## Fatty acid synthase (FASN), Gallus gallus

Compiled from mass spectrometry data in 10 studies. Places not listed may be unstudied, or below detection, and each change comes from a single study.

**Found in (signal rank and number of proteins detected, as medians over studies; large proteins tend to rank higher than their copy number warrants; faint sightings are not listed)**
liver | #27 of 5300 (1 study)
bursa of Fabricius (Gallus gallus with Reticuloendotheliosis virus) | #66 of 5600 (1 study)
DT40 cells | #100 of 5100 (2 studies, 50 to 150)
midbrain | #170 of 5800 (1 study)
brain | #220 of 6300 (1 study)
embryonic fibroblasts | #180 of 2300 (1 study)
chondrogenic micromass culture | #340 of 5900 (1 study)
blood plasma | #280 of 660 (1 study)
upper beak epithelium | #980 of 1500 (1 study)

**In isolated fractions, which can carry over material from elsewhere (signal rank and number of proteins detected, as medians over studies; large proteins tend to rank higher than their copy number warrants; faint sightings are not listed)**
DT40 cells, chromatin | #530 of 4200 (1 study)

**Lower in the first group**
day 15 vs day 1 of chondrogenic culture [chondrogenic micromass cultures from chicken embryonic limb bud chondroprogenitor cells]: 3.6-fold (n=3)
day 6 vs day 1 of chondrogenic culture [chondrogenic micromass cultures from chicken embryonic limb bud chondroprogenitor cells]: 2-fold (n=3)